Homo sapiens PDLIM4 PDZ and LIM domain protein 4 (entries 1 to 214 of 642)

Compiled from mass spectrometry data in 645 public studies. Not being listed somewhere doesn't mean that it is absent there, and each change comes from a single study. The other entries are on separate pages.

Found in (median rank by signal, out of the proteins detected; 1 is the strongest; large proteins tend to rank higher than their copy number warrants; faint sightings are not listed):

oral squamous cell carcinoma  #140 of 4600 (1 study)
lung airway cells  #84 of 1500 (1 study)
astrocytes (Homo sapiens with Severe acute respiratory syndrome coronavirus 2)  #170 of 5600 (1 study)
DKFZ-BT66 cells  #180 of 5700 (1 study)
astrocytes (Homo sapiens with Human immunodeficiency virus 1 with Severe acute respiratory syndrome coronavirus 2)  #250 of 5600 (1 study)
SK-N-SH cells (Homo sapiens with Severe acute respiratory syndrome coronavirus 2)  #290 of 4600 (1 study)
bone marrow mesenchymal stromal cells  #310 of 4800 (2 studies, 230 to 390)
myoblasts (Homo sapiens with Zika virus)  #320 of 3300 (1 study)
DKFZ-BT40 cells  #420 of 5600 (1 study)
gastric tumor stroma  #230 of 1500 (1 study)
jejunal enteroids  #480 of 6700 (1 study)
HFFF2 cells  #490 of 6700 (1 study)
NCH82 cells  #300 of 2600 (1 study)
mesenchymal stem cells  #420 of 4800 (4 studies, 360 to 500)
olfactory neuroepithelial cells  #330 of 2900 (1 study)
cancer-associated fibroblasts  #500 of 6700 (2 studies, 380 to 620)
IMR-90 cells  #550 of 7500 (1 study)
meibomian gland carcinoma cells  #390 of 3800 (1 study)
DAOY cells  #520 of 5900 (2 studies, 380 to 660)
astrocytes  #430 of 4000 (3 studies, 110 to 870)
GAMG cells  #600 of 7000 (2 studies, 530 to 680)
bronchial epithelial cells  #530 of 5500 (1 study)
bronchial epithelial cells (Homo sapiens with Severe acute respiratory syndrome-related coronavirus)  #560 of 5400 (1 study)
bronchial epithelial cells (Homo sapiens with Severe acute respiratory syndrome coronavirus 2)  #610 of 5400 (1 study)
gingival fibroblasts (Homo sapiens with Human alphaherpesvirus 1)  #600 of 5200 (1 study)
SaOS-2 cells  #610 of 5400 (2 studies, 500 to 720)
femoral artery  #500 of 3600 (1 study)
HBEC3-KT cells  #580 of 4600 (1 study)
myoblasts  #450 of 2700 (2 studies, 320 to 570)
dental pulp stem cells  #580 of 4400 (1 study)
1BR3-hTERT cells  #770 of 7400 (1 study)
blood outgrowth endothelial cells  #820 of 8300 (1 study)
synovial fibroblasts  #590 of 4100 (2 studies, 420 to 760)
cartilage chondrocytes  #520 of 3100 (1 study)
menstrual blood-derived mesenchymal stem cells  #340 of 1300 (1 study)
lung endothelial cells  #870 of 8500 (1 study)
kidney endothelial cells  #890 of 8500 (1 study)
lentoid bodies  #900 of 8700 (1 study)
intestinal epithelial cell monolayers  #720 of 5500 (1 study)
brain microvascular endothelial cells  #680 of 4900 (5 studies, 540 to 1200)
colon submucosa/wall  #540 of 3000 (1 study)
LN-229 cells  #540 of 2900 (1 study)
internal thoracic artery endothelial cells  #560 of 3000 (1 study)
kidney tubular epithelial cells  #970 of 9200 (1 study)
iPSC-derived retinal pigment epithelium  #890 of 7600 (1 study)
skin tumor  #820 of 6500 (1 study)
fibroblasts (Homo sapiens with Human betaherpesvirus 5)  #850 of 6900 (1 study)
articular chondrocytes  #870 of 7200 (1 study)
SUM159PT cells  #770 of 5600 (6 studies, 350 to 1500)
pancreatic tumor  #740 of 5100 (4 studies, 660 to 970)
lung microvascular endothelial cells  #710 of 4600 (1 study)
ERα-CALUX cells  #720 of 4700 (1 study)
ReN-derived astrocytes  #520 of 2300 (1 study)
endothelial colony forming cells  #990 of 8300 (1 study)
SW480 cells  #900 of 6700 (8 studies, middle half 790 to 990)
pancreatic tumor stroma  #480 of 1900 (1 study)
coronary artery endothelial cells  #690 of 3900 (4 studies, 210 to 910)
U251 cells  #820 of 5400 (3 studies, 770 to 930)
iPSC-derived astrocytes (Homo sapiens with JC polyomavirus)  #980 of 7600 (1 study)
Hs68 cells  #380 of 1200 (1 study)
infrarenal aorta  #550 of 2300 (1 study)
brain endothelial cells  #1100 of 8500 (1 study)
HUVEC  #930 of 6300 (6 studies, 630 to 1400)
HFE145 cells  #570 of 2400 (1 study)
dermal fibroblasts  #860 of 5300 (10 studies, middle half 770 to 1100)
carotid atherosclerotic plaque  #660 of 3000 (2 studies, 600 to 710)
cardiac endothelial cells  #1100 of 8400 (1 study)
WI-38 cells  #600 of 2500 (1 study)
U2OS cells  #840 of 4800 (20 studies, middle half 660 to 1300)
endothelial cells  #620 of 2700 (2 studies, 460 to 790)
WPMY-1 cells  #670 of 3100 (1 study)
fibroblasts  #940 of 5700 (6 studies, 380 to 1400)
RPTEC/TERT1 cells  #720 of 3300 (2 studies, 540 to 900)
KURAMOCHI cells  #890 of 5100 (1 study)
hTERT RPE-1 cells  #1100 of 7100 (3 studies, 640 to 1200)
enteroids  #1000 of 6300 (1 study)
pericytes (Homo sapiens with Severe acute respiratory syndrome coronavirus 2)  #1000 of 6500 (1 study)
liver endothelial cells  #1200 of 8400 (1 study)
pericytes (Homo sapiens with Human immunodeficiency virus 1 with Severe acute respiratory syndrome coronavirus 2)  #1000 of 6500 (1 study)
H226 cells  #720 of 3100 (1 study)
SK-MEL-28 cells  #1100 of 7000 (2 studies, 970 to 1200)
amniotic fluid cells  #680 of 2700 (1 study)
cholangiocytes  #1100 of 7500 (1 study)
amnion  #600 of 2100 (1 study)
organotypic epidermis  #1100 of 6700 (1 study)
AC16 cells (Homo sapiens with Severe acute respiratory syndrome coronavirus 2)  #870 of 4400 (1 study)
EA.hy926 cells  #1200 of 7900 (2 studies, 1100 to 1300)
foreskin fibroblasts  #940 of 4900 (2 studies, 790 to 1100)
pancreatic stellate cells  #430 of 1000 (1 study)
osteoblasts  #1100 of 7100 (1 study)
HFF-1 cells (Homo sapiens with Monkeypox virus)  #750 of 3000 (1 study)
low-grade serous ovarian carcinoma cell lines  #1000 of 5500 (1 study)
pancreatic stroma  #650 of 2000 (1 study)
hepatic stellate cells  #1200 of 6400 (1 study)
MRC-5 cells (Homo sapiens with Simian adenovirus Y25 with Severe acute respiratory syndrome coronavirus 2)  #1100 of 5900 (1 study)
OKF6/TERT1 cells  #940 of 4100 (1 study)
SK-MEL-147 cells  #1300 of 8000 (1 study)
thoracic aorta  #1200 of 6800 (1 study)
bone marrow mesenchymal stem cells  #930 of 4000 (3 studies, 430 to 940)
luminal progenitor cells  #1100 of 5800 (1 study)
SK-N-BE(2) cells  #1200 of 6600 (2 studies, 1000 to 1400)
bone marrow stromal cells  #800 of 2800 (2 studies, 520 to 1100)
PNT1A cells  #1100 of 5300 (1 study)
tumor  #1200 of 6200 (1 study)
melanoma  #1300 of 7300 (3 studies, 340 to 1700)
HFFF-TERT fibroblasts  #1300 of 6900 (2 studies, 790 to 1700)
aortic endothelial cells  #1200 of 6100 (2 studies, 1100 to 1300)
LPS141 cells  #1200 of 6600 (1 study)
pericytes  #1200 of 6500 (1 study)
epithelium overlying fibroblastic foci  #780 of 2500 (1 study)
skin fibroblasts  #990 of 4100 (9 studies, middle half 620 to 1100)
glioma stem cells  #1400 of 8500 (2 studies, 1400 to 1500)
aortic smooth muscle cells  #1100 of 5300 (1 study)
iPSC-derived astrocytes  #1300 of 6800 (4 studies, 200 to 2600)
bone marrow mesenchymal progenitor cells  #920 of 3500 (1 study)
HFFF-TERT fibroblasts (Homo sapiens with Vaccinia virus)  #1300 of 6900 (2 studies, 830 to 1800)
HFF-1 cells  #1100 of 4700 (4 studies, 760 to 1400)
ARPE-19 cells  #1300 of 6600 (2 studies, 790 to 1800)
cultured adipocytes  #1300 of 6000 (1 study)
H1975 cells  #890 of 3000 (1 study)
urinary bladder  #1100 of 4600 (1 study)
fibroblastic foci  #730 of 2000 (2 studies, 530 to 930)
myotubes  #820 of 2500 (3 studies, 420 to 1100)
coronary artery smooth muscle cells  #980 of 3600 (2 studies, 820 to 1100)
outer foreskin  #400 of 600 (1 study)
dermal lymphatic endothelial cells  #1100 of 4600 (1 study)
T24 cells  #1300 of 5700 (3 studies, 1200 to 1800)
intestinal organoid monolayers (Homo sapiens with microbial community)  #1300 of 6300 (1 study)
fibroblasts (Homo sapiens with Murine respirovirus)  #1400 of 7300 (1 study)
neuroepithelial stem cells  #960 of 3200 (1 study)
Tig120 fibroblasts  #1000 of 3500 (1 study)
proximal tubular epithelial cells  #1400 of 6400 (1 study)
MFM223 and MDA-MB-231 cells  #1400 of 6900 (1 study)
glioblastoma cells  #1400 of 6400 (5 studies, 630 to 4000)
fibroblasts (Homo sapiens with human cytomegalovirus)  #1400 of 6600 (1 study)
N/TERT keratinocytes  #1200 of 4700 (1 study)
epidermis  #870 of 2400 (2 studies, 790 to 960)
H1792 cells  #960 of 2900 (1 study)
epidermis of skin equivalent  #1100 of 3700 (1 study)
GSC456 glioblastoma stem cells  #1500 of 7000 (1 study)
HPNE cells  #1300 of 4900 (1 study)
BT40 cells  #1200 of 4600 (1 study)
mesangial cells  #1500 of 6800 (1 study)
HFFF2 cells (Homo sapiens with Human betaherpesvirus 5)  #1500 of 6800 (1 study)
C-28/I2 cells  #1100 of 3800 (1 study)
H4 cells  #1300 of 5100 (1 study)
iPSC-derived midbrain progenitor cells  #1500 of 6700 (1 study)
pancreatic cancer cell lines  #1100 of 3500 (1 study)
A431 cells  #1700 of 7900 (3 studies, 920 to 2500)
intrahepatic cholangiocarcinoma cell lines  #960 of 2700 (1 study)
MRC-5 cells  #1100 of 3500 (3 studies, 390 to 2100)
MCF10A cells  #1300 of 4500 (10 studies, middle half 1000 to 1600)
keratinocytes  #1200 of 4100 (6 studies, 730 to 1400)
iPSC-derived dopaminergic neurons  #1800 of 8800 (1 study)
A375 cells  #1400 of 5800 (15 studies, middle half 1100 to 1800)
breast tumor  #1300 of 4900 (3 studies, 1200 to 2300)
HFF-1 cells (Homo sapiens with Human betaherpesvirus 5)  #1400 of 5100 (1 study)
colon  #1300 of 4500 (4 studies, 730 to 2800)
SCC-25 cells  #1100 of 3300 (1 study)
appendix  #860 of 2000 (1 study)
RPE1 cells  #1200 of 3800 (4 studies, 660 to 1600)
esophagus  #1300 of 4600 (4 studies, 940 to 1800)
HaCaT cells  #1200 of 3900 (7 studies, 720 to 2100)
lymph node  #880 of 2000 (1 study)
exocrine pancreas parenchyma  #970 of 2500 (1 study)
HGEK-16 gingival keratinocytes (Homo sapiens with Aggregatibacter aphrophilus)  #1100 of 3300 (1 study)
tumor pericytes  #1500 of 5600 (1 study)
HGEK-16 gingival keratinocytes (Homo sapiens with Aggregatibacter aphrophilus with Aggregatibacter actinomycetemcomitans)  #1100 of 3300 (1 study)
SK-N-BE(2) cells (Homo sapiens with Human alphaherpesvirus 3)  #1500 of 5600 (1 study)
HFFF-TERT fibroblasts (Homo sapiens with Human betaherpesvirus 5)  #1700 of 7000 (2 studies, 1300 to 2000)
HMEC-1 cells  #1100 of 3300 (1 study)
Hs 578T cells  #1500 of 5600 (2 studies, 1200 to 1900)
synovial membrane  #1700 of 7000 (1 study)
endometrial stromal cells  #740 of 1300 (1 study)
pancreatic neuroendocrine neoplasm  #1700 of 7000 (1 study)
breast lobules  #630 of 900 (1 study)
aortic valve  #1300 of 3800 (1 study)
trigeminal ganglion  #1000 of 2300 (1 study)
epidermal keratinocytes  #1100 of 2500 (2 studies, 550 to 1600)
HFE cells  #860 of 1700 (1 study)
esophageal epithelium  #1100 of 2500 (1 study)
microglia  #1800 of 7200 (1 study)
iPSC-derived myoblasts  #1600 of 5700 (1 study)
BLM cells  #1900 of 7700 (1 study)
tonsil  #1500 of 5000 (1 study)
umbilical vein endothelial cells  #1400 of 4100 (6 studies, 770 to 1900)
skeletal muscle myotubes  #1300 of 3400 (2 studies, 1100 to 1400)
HGEK-16 gingival keratinocytes (Homo sapiens with Aggregatibacter actinomycetemcomitans)  #1300 of 3300 (1 study)
HMC3 cells  #2000 of 8100 (2 studies, 1700 to 2200)
HGEK-16 gingival keratinocytes  #1200 of 3100 (1 study)
RD cells  #1900 of 7700 (2 studies, 1900 to 2000)
melanoma tumor  #1100 of 2700 (1 study)
gingival epithelial cells  #760 of 1100 (1 study)
choroid plexus organoids  #1800 of 6300 (1 study)
adipose-derived stem cells  #1300 of 3100 (1 study)
QH cells  #1400 of 3500 (1 study)
cardiac fibroblasts  #1300 of 3200 (2 studies, 540 to 2000)
SK-N-SH cells (Homo sapiens with Japanese encephalitis virus)  #1300 of 3200 (1 study)
TIG-3 cells  #1900 of 6700 (1 study)
head and neck squamous cell carcinoma tumor  #2200 of 9200 (1 study)
ECRF24 cells  #1300 of 3300 (1 study)
motor cortex  #1300 of 3000 (1 study)
SK-N-SH cells  #1300 of 3300 (1 study)
skin  #1500 of 4200 (6 studies, 520 to 2900)
adrenal medulla  #1200 of 2400 (1 study)
ACHN cells  #1400 of 3400 (1 study)
bone marrow stromal stem cells  #1400 of 3700 (1 study)
CaOV3 cells  #1700 of 5000 (1 study)
spleen  #1400 of 3200 (1 study)
HSMM-C3 cells  #1500 of 4100 (1 study)
MelJuso cells  #1400 of 3400 (1 study)
breast  #1600 of 4200 (4 studies, 660 to 1900)
carotid artery  #1100 of 2200 (1 study)
high-grade glioma  #1200 of 2300 (1 study)